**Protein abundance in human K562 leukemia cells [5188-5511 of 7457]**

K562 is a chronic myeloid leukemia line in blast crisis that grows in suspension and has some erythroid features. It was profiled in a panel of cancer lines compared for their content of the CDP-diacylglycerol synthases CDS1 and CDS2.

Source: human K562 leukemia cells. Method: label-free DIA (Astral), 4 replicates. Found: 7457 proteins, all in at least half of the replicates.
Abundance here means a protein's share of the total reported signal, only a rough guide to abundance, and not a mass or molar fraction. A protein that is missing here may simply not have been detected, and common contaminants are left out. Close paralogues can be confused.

5188. U8 snoRNA-decapping enzyme (NUDT16) [Q96DE0]; 7.4 ppm
5189. Kelch repeat and BTB domain-containing protein 2 (KBTBD2) [Q8IY47]; 7.4 ppm
5190. Mixed lineage kinase domain-like protein (MLKL) [Q8NB16]; 7.4 ppm
5191. Tripartite motif-containing protein 44 (TRIM44) [Q96DX7]; 7.4 ppm
5192. Secernin-2 (SCRN2) [Q96FV2]; 7.4 ppm
5193. Dedicator of cytokinesis protein 7 (DOCK7) [Q96N67]; 7.4 ppm
5194. Transmembrane protein 160 (TMEM160) [Q9NX00]; 7.4 ppm
5195. Ubiquitin carboxyl-terminal hydrolase 54 (USP54) [Q70EL1]; 7.4 ppm
5196. LETM1 domain-containing protein 1 (LETMD1) [Q6P1Q0]; 7.4 ppm
5197. Protein archease (ZBTB8OS) [Q8IWT0]; 7.4 ppm
5198. Forkhead box protein P4 (FOXP4) [Q8IVH2]; 7.4 ppm
5199. Dyslexia-associated protein KIAA0319-like protein (KIAA0319L) [Q8IZA0]; 7.4 ppm
5200. Probable E3 ubiquitin-protein ligase DTX2 (DTX2) [Q86UW9]; 7.4 ppm
5201. Beta-1,4-glucuronyltransferase 1 (B4GAT1) [O43505]; 7.4 ppm
5202. THAP domain-containing protein 11 (THAP11) [Q96EK4]; 7.4 ppm
5203. Syntaxin-10 (STX10) [O60499]; 7.4 ppm
5204. Exocyst complex component 6B (EXOC6B) [Q9Y2D4]; 7.4 ppm
5205. Spindlin-1 (SPIN1) [Q9Y657]; 7.4 ppm
5206. Interferon-related developmental regulator 2 (IFRD2) [Q12894]; 7.4 ppm
5207. Syntaxin-binding protein 4 (STXBP4) [Q6ZWJ1]; 7.4 ppm
5208. RING finger protein unkempt homolog (UNK) [Q9C0B0]; 7.4 ppm
5209. Actin-binding protein WASF1 (WASF1) [Q92558]; 7.4 ppm
5210. G-protein-signaling modulator 1 (GPSM1) [Q86YR5]; 7.4 ppm
5211. Small ribosomal subunit protein mS37 (CHCHD1) [Q96BP2]; 7.4 ppm
5212. Microspherule protein 1 (MCRS1) [Q96EZ8]; 7.4 ppm
5213. Serine/threonine-protein phosphatase 2B catalytic subunit beta isoform (PPP3CB) [P16298]; 7.4 ppm
5214. Ubiquitin carboxyl-terminal hydrolase 1 (USP1) [O94782]; 7.3 ppm
5215. Mitochondrial assembly of ribosomal large subunit protein 1 (MALSU1) [Q96EH3]; 7.3 ppm
5216. Pleckstrin homology domain-containing family O member 2 (PLEKHO2) [Q8TD55]; 7.3 ppm
5217. Centrosomal protein of 135 kDa (CEP135) [Q66GS9]; 7.3 ppm
5218. FYN-binding protein 1 (FYB1) [O15117]; 7.3 ppm
5219. 1-acylglycerol-3-phosphate O-acyltransferase ABHD5 (ABHD5) [Q8WTS1]; 7.3 ppm
5220. MAP3K12-binding inhibitory protein 1 (MBIP) [Q9NS73]; 7.3 ppm
5221. Serine/threonine-protein kinase B-raf (BRAF) [P15056]; 7.3 ppm
5222. PHD finger protein 21A (PHF21A) [Q96BD5]; 7.3 ppm
5223. Cyclin-T2 (CCNT2) [O60583]; 7.3 ppm
5224. Ubiquitin carboxyl-terminal hydrolase 19 (USP19) [O94966]; 7.3 ppm
5225. F-BAR and double SH3 domains protein 2 (FCHSD2) [O94868]; 7.3 ppm
5226. Dolichyl pyrophosphate Man9GlcNAc2 alpha-1,3-glucosyltransferase (ALG6) [Q9Y672]; 7.3 ppm
5227. Protein ITPRID2 (ITPRID2) [P28290]; 7.3 ppm
5228. PR domain zinc finger protein 2 (PRDM2) [Q13029]; 7.3 ppm
5229. 2-oxoglutarate and iron-dependent oxygenase domain-containing protein 3 (OGFOD3) [Q6PK18]; 7.3 ppm
5230. Holliday junction recognition protein (HJURP) [Q8NCD3]; 7.3 ppm
5231. Kinesin-like protein KIF1B (KIF1B) [O60333]; 7.3 ppm
5232. Guided entry of tail-anchored proteins factor 1 (GET1) [O00258]; 7.2 ppm
5233. Retinoic acid receptor RXR-beta (RXRB) [P28702]; 7.2 ppm
5234. Non-homologous end-joining factor 1 (NHEJ1) [Q9H9Q4]; 7.2 ppm
5235. tRNA-dihydrouridine(20) synthase [NAD(P)+]-like (DUS2) [Q9NX74]; 7.2 ppm
5236. Tumor necrosis factor receptor superfamily member 10B (TNFRSF10B) [O14763]; 7.2 ppm
5237. Keratinocyte-associated transmembrane protein 2 (KCT2) [Q8NC54]; 7.2 ppm
5238. Transcription initiation factor TFIID subunit 2 (TAF2) [Q6P1X5]; 7.2 ppm
5239. Cyclin-Y-like protein 1 (CCNYL1) [Q8N7R7]; 7.2 ppm
5240. Zinc finger protein 280C (ZNF280C) [Q8ND82]; 7.2 ppm
5241. Polyribonucleotide 5'-hydroxyl-kinase Clp1 (CLP1) [Q92989]; 7.2 ppm
5242. Tight junction-associated protein 1 (TJAP1) [Q5JTD0]; 7.2 ppm
5243. RNA-binding protein 47 (RBM47) [A0AV96]; 7.2 ppm
5244. CAP-Gly domain-containing linker protein 2 (CLIP2) [Q9UDT6]; 7.2 ppm
5245. Solute carrier family 12 member 4 (SLC12A4) [Q9UP95]; 7.2 ppm
5246. Segment polarity protein dishevelled homolog DVL-2 (DVL2) [O14641]; 7.2 ppm
5247. Rho GTPase-activating protein 19 (ARHGAP19) [Q14CB8]; 7.2 ppm
5248. Transmembrane protein 184C (TMEM184C) [Q9NVA4]; 7.2 ppm
5249. Alanine aminotransferase 2 (GPT2) [Q8TD30]; 7.2 ppm
5250. Telomerase-binding protein EST1A (SMG6) [Q86US8]; 7.1 ppm
5251. PAS domain-containing serine/threonine-protein kinase (PASK) [Q96RG2]; 7.1 ppm
5252. Argininosuccinate synthase (ASS1) [P00966]; 7.1 ppm
5253. Zinc finger CCHC domain-containing protein 7 (ZCCHC7) [Q8N3Z6]; 7.1 ppm
5254. Mitogen-activated protein kinase 6 (MAPK6) [Q16659]; 7.1 ppm
5255. Protein-S-isoprenylcysteine O-methyltransferase (ICMT) [O60725]; 7.1 ppm
5256. Dehydrogenase/reductase SDR family member 6 (BDH2) [Q9BUT1]; 7.1 ppm
5257. ARL14 effector protein (ARL14EP) [Q8N8R7]; 7.1 ppm
5258. tRNA-splicing endonuclease subunit Sen2 (TSEN2) [Q8NCE0]; 7.1 ppm
5259. Ankyrin repeat and SAM domain-containing protein 6 (ANKS6) [Q68DC2]; 7.1 ppm
5260. Protein ECT2 (ECT2) [Q9H8V3]; 7.1 ppm
5261. Anion exchange protein 2 (SLC4A2) [P04920]; 7.1 ppm
5262. Adiponectin receptor protein 2 (ADIPOR2) [Q86V24]; 7.1 ppm
5263. RNA/RNP complex-1-interacting phosphatase (DUSP11) [O75319]; 7.1 ppm
5264. Coiled-coil domain-containing protein 91 (CCDC91) [Q7Z6B0]; 7.1 ppm
5265. Sialidase-3 (NEU3) [Q9UQ49]; 7.1 ppm
5266. HAUS augmin-like complex subunit 1 (HAUS1) [Q96CS2]; 7.1 ppm
5267. Zinc finger protein 318 (ZNF318) [Q5VUA4]; 7.1 ppm
5268. Inositol 1,4,5-trisphosphate receptor-interacting protein (ITPRIP) [Q8IWB1]; 7.1 ppm
5269. Zinc finger protein with KRAB and SCAN domains 1 (ZKSCAN1) [P17029]; 7.1 ppm
5270. Zinc finger protein 800 (ZNF800) [Q2TB10]; 7.1 ppm
5271. TLE family member 5 (TLE5) [Q08117]; 7.1 ppm
5272. Leucine-rich repeat-containing protein 41 (LRRC41) [Q15345]; 7.1 ppm
5273. Xyloside xylosyltransferase 1 (XXYLT1) [Q8NBI6]; 7.1 ppm
5274. Sterol regulatory element-binding protein cleavage-activating protein (SCAP) [Q12770]; 7 ppm
5275. UPF0688 protein C1orf174 (C1orf174) [Q8IYL3]; 7 ppm
5276. Pleckstrin homology-like domain family B member 1 (PHLDB1) [Q86UU1]; 7 ppm
5277. NEDD4-like E3 ubiquitin-protein ligase WWP2 (WWP2) [O00308]; 7 ppm
5278. Acyl-CoA-binding domain-containing protein 5 (ACBD5) [Q5T8D3]; 7 ppm
5279. Apolipoprotein B receptor (APOBR) [Q0VD83]; 7 ppm
5280. Spectrin beta chain, non-erythrocytic 2 (SPTBN2) [O15020]; 7 ppm
5281. Autophagy-related protein 2 homolog B (ATG2B) [Q96BY7]; 7 ppm
5282. Lon protease homolog 2, peroxisomal (LONP2) [Q86WA8]; 7 ppm
5283. Protein phosphatase 3 catalytic subunit alpha (PPP3CA) [Q08209]; 7 ppm
5284. Ephrin type-B receptor 4 (EPHB4) [P54760]; 7 ppm
5285. Protein lin-7 homolog A (LIN7A/LIN7C) [O14910]; 7 ppm
5286. Protein FAM118A (FAM118A) [Q9NWS6]; 7 ppm
5287. H/ACA ribonucleoprotein complex non-core subunit NAF1 (NAF1) [Q96HR8]; 7 ppm
5288. Probable JmjC domain-containing histone demethylation protein 2C (JMJD1C) [Q15652]; 7 ppm
5289. Palmitoyltransferase ZDHHC14 (ZDHHC14) [Q8IZN3]; 7 ppm
5290. Interleukin-18 (IL18) [Q14116]; 7 ppm
5291. NADH-ubiquinone oxidoreductase chain 1 (MT-ND1) [P03886]; 7 ppm
5292. Retinoid-inducible serine carboxypeptidase (SCPEP1) [Q9HB40]; 6.9 ppm
5293. Bcl2-associated agonist of cell death (BAD) [Q92934]; 6.9 ppm
5294. Thioredoxin-interacting protein (TXNIP) [Q9H3M7]; 6.9 ppm
5295. Protrudin (ZFYVE27) [Q5T4F4]; 6.9 ppm
5296. NADH dehydrogenase [ubiquinone] 1 alpha subcomplex subunit 1 (NDUFA1) [O15239]; 6.9 ppm
5297. Glutathione S-transferase Mu 3 (GSTM3) [P21266]; 6.9 ppm
5298. mRNA decay activator protein ZFP36L1 (ZFP36L1) [Q07352]; 6.9 ppm
5299. Actin-related protein 5 (ACTR5) [Q9H9F9]; 6.9 ppm
5300. ASNSD1 upstream open reading frame protein (ASDURF) [L0R819]; 6.9 ppm
5301. IQ motif and SEC7 domain-containing protein 1 (IQSEC1) [Q6DN90]; 6.9 ppm
5302. Titin (TTN) [Q8WZ42]; 6.9 ppm
5303. DnaJ homolog subfamily C member 16 (DNAJC16) [Q9Y2G8]; 6.9 ppm
5304. Lysine-specific demethylase 5C (KDM5C) [P41229]; 6.9 ppm
5305. Autophagy-related protein 13 (ATG13) [O75143]; 6.9 ppm
5306. Nuclear prelamin A recognition factor (NARF) [Q9UHQ1]; 6.9 ppm
5307. ETS domain-containing transcription factor ERF (ERF) [P50548]; 6.9 ppm
5308. Tastin (TROAP) [Q12815]; 6.8 ppm
5309. DNA replication factor Cdt1 (CDT1) [Q9H211]; 6.8 ppm
5310. Protein transport protein Sec61 subunit gamma (SEC61G) [P60059]; 6.8 ppm
5311. Serine/threonine-protein kinase N2 (PKN2) [Q16513]; 6.8 ppm
5312. Claudin domain-containing protein 1 (CLDND1) [Q9NY35]; 6.8 ppm
5313. Zinc finger and BTB domain-containing protein 7B (ZBTB7B) [O15156]; 6.8 ppm
5314. G patch domain-containing protein 1 (GPATCH1) [Q9BRR8]; 6.8 ppm
5315. Serine/threonine-protein phosphatase 2A 55 kDa regulatory subunit B delta isoform (PPP2R2D) [Q66LE6]; 6.8 ppm
5316. Alpha-catulin (CTNNAL1) [Q9UBT7]; 6.8 ppm
5317. Centrosomal protein of 76 kDa (CEP76) [Q8TAP6]; 6.8 ppm
5318. Protein phosphatase 1 regulatory subunit 12C (PPP1R12C) [Q9BZL4]; 6.8 ppm
5319. Sphingosine-1-phosphate phosphatase 1 (SGPP1) [Q9BX95]; 6.8 ppm
5320. N-acetyllactosaminide beta-1,3-N-acetylglucosaminyltransferase 2 (B3GNT2) [Q9NY97]; 6.8 ppm
5321. NF-kappa-B inhibitor epsilon (NFKBIE) [O00221]; 6.8 ppm
5322. Protein EFR3 homolog A (EFR3A) [Q14156]; 6.8 ppm
5323. F-box-like/WD repeat-containing protein TBL1X (TBL1X) [O60907]; 6.8 ppm
5324. Ribonuclease P protein subunit p25 (RPP25) [Q9BUL9]; 6.7 ppm
5325. Protein furry homolog-like (FRYL) [O94915]; 6.7 ppm
5326. Ribosomal protein S6 kinase alpha-5 (RPS6KA5) [O75582]; 6.7 ppm
5327. Protein FAM78A (FAM78A) [Q5JUQ0]; 6.7 ppm
5328. DNA excision repair protein ERCC-6 (ERCC6) [Q03468]; 6.7 ppm
5329. Carnosine N-methyltransferase (CARNMT1) [Q8N4J0]; 6.7 ppm
5330. OTU domain-containing protein 7B (OTUD7B) [Q6GQQ9]; 6.7 ppm
5331. Dedicator of cytokinesis protein 9 (DOCK9) [Q9BZ29]; 6.7 ppm
5332. Centrosome-associated protein CEP250 (CEP250) [Q9BV73]; 6.7 ppm
5333. Protein unc-119 homolog B (UNC119B) [A6NIH7]; 6.7 ppm
5334. Coiled-coil domain-containing protein 97 (CCDC97) [Q96F63]; 6.7 ppm
5335. Glutathione S-transferase theta-1 (GSTT1) [P30711]; 6.7 ppm
5336. Folliculin (FLCN) [Q8NFG4]; 6.7 ppm
5337. CDK5 regulatory subunit-associated protein 2 (CDK5RAP2) [Q96SN8]; 6.7 ppm
5338. GEM-interacting protein (GMIP) [Q9P107]; 6.7 ppm
5339. Vesicle-associated membrane protein 4 (VAMP4) [O75379]; 6.7 ppm
5340. Adenylyltransferase and sulfurtransferase MOCS3 (MOCS3) [O95396]; 6.7 ppm
5341. Zinc finger protein 74 (ZNF74) [Q16587]; 6.7 ppm
5342. Disks large-associated protein 4 (DLGAP4) [Q9Y2H0]; 6.7 ppm
5343. Probable helicase with zinc finger domain (HELZ) [P42694]; 6.7 ppm
5344. F-BAR domain only protein 2 (FCHO2) [Q0JRZ9]; 6.7 ppm
5345. Kynurenine--oxoglutarate transaminase 1 (KYAT1) [Q16773]; 6.7 ppm
5346. Quinone oxidoreductase PIG3 (TP53I3) [Q53FA7]; 6.7 ppm
5347. DnaJ homolog subfamily C member 30, mitochondrial (DNAJC30) [Q96LL9]; 6.7 ppm
5348. E2F-associated phosphoprotein (EAPP) [Q56P03]; 6.7 ppm
5349. COMM domain-containing protein 5 (COMMD5) [Q9GZQ3]; 6.7 ppm
5350. Phosphatidate phosphatase LPIN3 (LPIN3) [Q9BQK8]; 6.7 ppm
5351. Volume-regulated anion channel subunit LRRC8E (LRRC8E) [Q6NSJ5]; 6.7 ppm
5352. Adaptin ear-binding coat-associated protein 2 (NECAP2) [Q9NVZ3]; 6.6 ppm
5353. Exonuclease 3'-5' domain-containing protein 2 (EXD2) [Q9NVH0]; 6.6 ppm
5354. Syntaxin-2 (STX2) [P32856]; 6.6 ppm
5355. Protein TASOR 2 (TASOR2) [Q5VWN6]; 6.6 ppm
5356. 2-oxoisovalerate dehydrogenase subunit beta, mitochondrial (BCKDHB) [P21953]; 6.6 ppm
5357. Sphingosine kinase 1 (SPHK1) [Q9NYA1]; 6.6 ppm
5358. CUB domain-containing protein 1 (CDCP1) [Q9H5V8]; 6.6 ppm
5359. Coiled-coil domain-containing protein 28B (CCDC28B) [Q9BUN5]; 6.6 ppm
5360. Mitochondrial inner membrane protease subunit 2 (IMMP2L) [Q96T52]; 6.6 ppm
5361. MIT domain-containing protein 1 (MITD1) [Q8WV92]; 6.6 ppm
5362. Tetratricopeptide repeat protein 33 (TTC33) [Q6PID6]; 6.6 ppm
5363. Inositol polyphosphate-4-phosphatase type I A (INPP4A) [Q96PE3]; 6.6 ppm
5364. GEL complex subunit OPTI (RAB5IF) [Q9BUV8]; 6.6 ppm
5365. Centrosomal protein of 97 kDa (CEP97) [Q8IW35]; 6.6 ppm
5366. Transmembrane anterior posterior transformation protein 1 homolog (TAPT1) [Q6NXT6]; 6.6 ppm
5367. Utrophin (UTRN) [P46939]; 6.6 ppm
5368. Zinc finger MYM-type protein 2 (ZMYM2) [Q9UBW7]; 6.6 ppm
5369. CYFIP-related Rac1 interactor A (CYRIA) [Q9H0Q0]; 6.6 ppm
5370. PR domain zinc finger protein 10 (PRDM10) [Q9NQV6]; 6.6 ppm
5371. Histone-lysine N-methyltransferase SETDB1 (SETDB1) [Q15047]; 6.6 ppm
5372. Zinc finger protein ZFPM1 (ZFPM1) [Q8IX07]; 6.6 ppm
5373. Angiomotin-like protein 1 (AMOTL1) [Q8IY63]; 6.6 ppm
5374. Serine/threonine-protein kinase TAO1 (TAOK1) [Q7L7X3]; 6.6 ppm
5375. Endophilin-A3 (SH3GL3) [Q99963]; 6.6 ppm
5376. Bromodomain-containing protein 1 (BRD1) [O95696]; 6.6 ppm
5377. Mediator of RNA polymerase II transcription subunit 30 (MED30) [Q96HR3]; 6.6 ppm
5378. Melanoma-associated antigen 1 (MAGEA1) [P43355]; 6.6 ppm
5379. Iron-responsive element-binding protein 2 (IREB2) [P48200]; 6.6 ppm
5380. Serine-protein kinase ATM (ATM) [Q13315]; 6.5 ppm
5381. Sister chromatid cohesion protein DCC1 (DSCC1) [Q9BVC3]; 6.5 ppm
5382. Apolipoprotein E (APOE) [P02649]; 6.5 ppm
5383. Zinc finger protein 217 (ZNF217) [O75362]; 6.5 ppm
5384. Ras suppressor protein 1 (RSU1) [Q15404]; 6.5 ppm
5385. Chloride channel protein ClC-Kb (CLCNKB) [P51801]; 6.5 ppm
5386. Merlin (NF2) [P35240]; 6.5 ppm
5387. CD99 antigen (CD99) [P14209]; 6.5 ppm
5388. Pre-mRNA-splicing factor 38B (PRPF38B) [Q5VTL8]; 6.5 ppm
5389. N(4)-(beta-N-acetylglucosaminyl)-L-asparaginase (AGA) [P20933]; 6.5 ppm
5390. Phosphatidylcholine:ceramide cholinephosphotransferase 1 (SGMS1) [Q86VZ5]; 6.5 ppm
5391. Zinc finger FYVE domain-containing protein 26 (ZFYVE26) [Q68DK2]; 6.5 ppm
5392. PDZ domain-containing protein 8 (PDZD8) [Q8NEN9]; 6.5 ppm
5393. Calcium/calmodulin-dependent protein kinase kinase 2 (CAMKK2) [Q96RR4]; 6.5 ppm
5394. Alpha-ketoglutarate-dependent dioxygenase alkB homolog 4 (ALKBH4) [Q9NXW9]; 6.5 ppm
5395. Vitamin K-dependent gamma-carboxylase (GGCX) [P38435]; 6.5 ppm
5396. Sorting nexin-18 (SNX18) [Q96RF0]; 6.5 ppm
5397. Phospholipid-transporting ATPase IF (ATP11B) [Q9Y2G3]; 6.5 ppm
5398. Sodium/hydrogen exchanger 6 (SLC9A6) [Q92581]; 6.5 ppm
5399. Nuclear receptor subfamily 2 group F member 6 (NR2F6) [P10588]; 6.5 ppm
5400. Max-binding protein MNT (MNT) [Q99583]; 6.4 ppm
5401. E3 ubiquitin-protein ligase UHRF2 (UHRF2) [Q96PU4]; 6.4 ppm
5402. Protein DENND6A (DENND6A) [Q8IWF6]; 6.4 ppm
5403. Arginyl-tRNA--protein transferase 1 (ATE1) [O95260]; 6.4 ppm
5404. Ensconsin (MAP7) [Q14244]; 6.4 ppm
5405. Endoribonuclease Dicer (DICER1) [Q9UPY3]; 6.4 ppm
5406. Roquin-1 (RC3H1) [Q5TC82]; 6.4 ppm
5407. AP-1 complex subunit gamma-like 2 (AP1G2) [O75843]; 6.4 ppm
5408. Transcription factor E2F4 (E2F4) [Q16254]; 6.4 ppm
5409. E3 ubiquitin-protein ligase TRIM32 (TRIM32) [Q13049]; 6.4 ppm
5410. Cdc42 effector protein 4 (CDC42EP4) [Q9H3Q1]; 6.4 ppm
5411. Sentrin-specific protease 1 (SENP1) [Q9P0U3]; 6.4 ppm
5412. Cancer/testis antigen 47A (CT47A1) [Q5JQC4]; 6.4 ppm
5413. Disks large homolog 3 (DLG3) [Q92796]; 6.4 ppm
5414. AMP deaminase 3 (AMPD3) [Q01432]; 6.4 ppm
5415. Phosphatidylinositol 4-phosphate 5-kinase type-1 alpha (PIP5K1A/PIPSL) [Q99755]; 6.4 ppm
5416. Zinc finger protein 148 (ZNF148) [Q9UQR1]; 6.4 ppm
5417. Cyclin-dependent kinase 13 (CDK13) [Q14004]; 6.4 ppm
5418. Protein PIGBOS1 (PIGBOS1) [A0A0B4J2F0]; 6.4 ppm
5419. Adenylate cyclase type 7 (ADCY7) [P51828]; 6.3 ppm
5420. NFX1-type zinc finger-containing protein 1 (ZNFX1) [Q9P2E3]; 6.3 ppm
5421. Dynamin-binding protein (DNMBP) [Q6XZF7]; 6.3 ppm
5422. Na(+)/H(+) exchange regulatory cofactor NHE-RF2 (NHERF2) [Q15599]; 6.3 ppm
5423. Sulfiredoxin-1 (SRXN1) [Q9BYN0]; 6.3 ppm
5424. von Willebrand factor D and EGF domain-containing protein (VWDE) [Q8N2E2]; 6.3 ppm
5425. Protein kish-B (TMEM167B) [Q9NRX6]; 6.3 ppm
5426. Sulfite oxidase, mitochondrial (SUOX) [P51687]; 6.3 ppm
5427. Peroxisomal bifunctional enzyme (EHHADH) [Q08426]; 6.3 ppm
5428. Fucose-1-phosphate guanylyltransferase (FPGT) [O14772]; 6.3 ppm
5429. Zinc finger protein 512B (ZNF512B) [Q96KM6]; 6.3 ppm
5430. Antigen peptide transporter 2 (TAP2) [Q03519]; 6.3 ppm
5431. DNA helicase MCM8 (MCM8) [Q9UJA3]; 6.3 ppm
5432. c-Myc-binding protein (MYCBP) [Q99417]; 6.3 ppm
5433. Inositol-tetrakisphosphate 1-kinase (ITPK1) [Q13572]; 6.3 ppm
5434. Diacylglycerol kinase alpha (DGKA) [P23743]; 6.3 ppm
5435. Iron-sulfur cluster assembly 2 homolog, mitochondrial (ISCA2) [Q86U28]; 6.3 ppm
5436. Ankyrin-3 (ANK3) [Q12955]; 6.3 ppm
5437. CDAN1-interacting nuclease 1 (CDIN1) [Q9Y2V0]; 6.3 ppm
5438. Telomerase Cajal body protein 1 (WRAP53) [Q9BUR4]; 6.3 ppm
5439. O-phosphoseryl-tRNA(Sec) selenium transferase (SEPSECS) [Q9HD40]; 6.3 ppm
5440. Zinc finger CCHC domain-containing protein 17 (ZCCHC17) [Q9NP64]; 6.2 ppm
5441. Basement membrane-specific heparan sulfate proteoglycan core protein (HSPG2) [P98160]; 6.2 ppm
5442. Transmembrane 9 superfamily member 1 (TM9SF1) [O15321]; 6.2 ppm
5443. Disintegrin and metalloproteinase domain-containing protein 17 (ADAM17) [P78536]; 6.2 ppm
5444. 12S rRNA N(4)-cytidine methyltransferase METTL15 (METTL15) [A6NJ78]; 6.2 ppm
5445. Endothelin-converting enzyme 1 (ECE1) [P42892]; 6.2 ppm
5446. Mediator of RNA polymerase II transcription subunit 13-like (MED13L) [Q71F56]; 6.2 ppm
5447. Cell cycle checkpoint protein RAD17 (RAD17) [O75943]; 6.2 ppm
5448. Syntaxin-6 (STX6) [O43752]; 6.2 ppm
5449. Cytoplasmic FMR1-interacting protein 2 (CYFIP2) [Q96F07]; 6.2 ppm
5450. Endoplasmic reticulum aminopeptidase 1 (ERAP1) [Q9NZ08]; 6.2 ppm
5451. Transcription factor AP-4 (TFAP4) [Q01664]; 6.2 ppm
5452. EKC/KEOPS complex subunit GON7 (GON7) [Q9BXV9]; 6.2 ppm
5453. AP-5 complex subunit zeta-1 (AP5Z1) [O43299]; 6.2 ppm
5454. Protein misato homolog 1 (MSTO1) [Q9BUK6]; 6.2 ppm
5455. Ankyrin repeat domain-containing protein 27 (ANKRD27) [Q96NW4]; 6.2 ppm
5456. Rho GTPase-activating protein 25 (ARHGAP25) [P42331]; 6.2 ppm
5457. Testis-specific Y-encoded-like protein 1 (TSPYL1) [Q9H0U9]; 6.2 ppm
5458. Ras GTPase-activating protein 2 (RASA2) [Q15283]; 6.2 ppm
5459. Non-structural maintenance of chromosomes element 1 homolog (NSMCE1) [Q8WV22]; 6.2 ppm
5460. BLOC-2 complex member HPS5 (HPS5) [Q9UPZ3]; 6.2 ppm
5461. DNA-directed RNA polymerase I subunit RPA49 (POLR1E) [Q9GZS1]; 6.2 ppm
5462. FAST kinase domain-containing protein 3, mitochondrial (FASTKD3) [Q14CZ7]; 6.2 ppm
5463. Tudor domain-containing protein 3 (TDRD3) [Q9H7E2]; 6.2 ppm
5464. WD repeat domain-containing protein 83 (WDR83) [Q9BRX9]; 6.2 ppm
5465. tRNA (guanine-N(7)-)-methyltransferase non-catalytic subunit WDR4 (WDR4) [P57081]; 6.2 ppm
5466. E3 ubiquitin-protein ligase DTX3L (DTX3L) [Q8TDB6]; 6.2 ppm
5467. Smoothelin (SMTN) [P53814]; 6.2 ppm
5468. Protein kintoun (DNAAF2) [Q9NVR5]; 6.2 ppm
5469. Nuclear body protein SP140-like protein (SP140L) [Q9H930]; 6.2 ppm
5470. Nuclear factor related to kappa-B-binding protein (NFRKB) [Q6P4R8]; 6.1 ppm
5471. E3 ubiquitin-protein ligase HECTD3 (HECTD3) [Q5T447]; 6.1 ppm
5472. Plasminogen receptor (KT) (PLGRKT) [Q9HBL7]; 6.1 ppm
5473. Transmembrane protein 115 (TMEM115) [Q12893]; 6.1 ppm
5474. Centrosomal protein of 152 kDa (CEP152) [O94986]; 6.1 ppm
5475. Partitioning defective 6 homolog beta (PARD6B) [Q9BYG5]; 6.1 ppm
5476. Multiple PDZ domain protein (MPDZ) [O75970]; 6.1 ppm
5477. E3 ubiquitin-protein ligase TRIM58 (TRIM58) [Q8NG06]; 6.1 ppm
5478. Trafficking protein particle complex subunit 6A (TRAPPC6A) [O75865]; 6.1 ppm
5479. N-alpha-acetyltransferase 38, NatC auxiliary subunit (NAA38) [Q9BRA0]; 6.1 ppm
5480. BTB/POZ domain-containing protein KCTD5 (KCTD5) [Q9NXV2]; 6.1 ppm
5481. Myb-related protein B (MYBL2) [P10244]; 6.1 ppm
5482. DNA damage-inducible transcript 3 protein (DDIT3) [P35638]; 6.1 ppm
5483. Cyclin-dependent kinase 10 (CDK10) [Q15131]; 6.1 ppm
5484. ATPase family AAA domain-containing protein 2B (ATAD2B) [Q9ULI0]; 6.1 ppm
5485. Required for meiotic nuclear division protein 1 homolog (RMND1) [Q9NWS8]; 6.1 ppm
5486. DNA excision repair protein ERCC-1 (ERCC1) [P07992]; 6.1 ppm
5487. Vasculin-like protein 1 (GPBP1L1) [Q9HC44]; 6.1 ppm
5488. Transforming growth factor-beta receptor-associated protein 1 (TGFBRAP1) [Q8WUH2]; 6.1 ppm
5489. Death-associated protein kinase 3 (DAPK3) [O43293]; 6.1 ppm
5490. Mitochondrial coenzyme A transporter SLC25A42 (SLC25A42) [Q86VD7]; 6 ppm
5491. Oxidation resistance protein 1 (OXR1) [Q8N573]; 6 ppm
5492. Alpha-ketoglutarate-dependent dioxygenase alkB homolog 3 (ALKBH3) [Q96Q83]; 6 ppm
5493. KAT8 regulatory NSL complex subunit 3 (KANSL3) [Q9P2N6]; 6 ppm
5494. Arf-GAP domain and FG repeat-containing protein 2 (AGFG2) [O95081]; 6 ppm
5495. Zinc finger protein 280A (ZNF280A) [P59817]; 6 ppm
5496. Mitochondrial fission regulator 1 (MTFR1) [Q15390]; 6 ppm
5497. USP6 N-terminal-like protein (USP6NL) [Q92738]; 6 ppm
5498. Nuclear exosome regulator NRDE2 (NRDE2) [Q9H7Z3]; 6 ppm
5499. Proteasome subunit beta type-10 (PSMB10) [P40306]; 6 ppm
5500. E3 ubiquitin-protein ligase HECTD1 (HECTD1) [Q9ULT8]; 6 ppm
5501. Spermatogenesis-defective protein 39 homolog (VIPAS39) [Q9H9C1]; 6 ppm
5502. Nocturnin (NOCT) [Q9UK39]; 6 ppm
5503. Chromatin-remodeling ATPase INO80 (INO80) [Q9ULG1]; 6 ppm
5504. Zinc finger CCHC domain-containing protein 10 (ZCCHC10) [Q8TBK6]; 6 ppm
5505. Vacuolar ATPase assembly protein VMA22 (VMA22) [Q96NT0]; 6 ppm
5506. Serine/threonine-protein kinase VRK3 (VRK3) [Q8IV63]; 6 ppm
5507. Afadin- and alpha-actinin-binding protein (SSX2IP) [Q9Y2D8]; 6 ppm
5508. Oxysterol-binding protein-related protein 2 (OSBPL2) [Q9H1P3]; 6 ppm
5509. Synaptojanin-2 (SYNJ2) [O15056]; 6 ppm
5510. Little elongation complex subunit 2 (ICE2) [Q659A1]; 6 ppm
5511. Vacuolar protein sorting-associated protein 8 homolog (VPS8) [Q8N3P4]; 5.9 ppm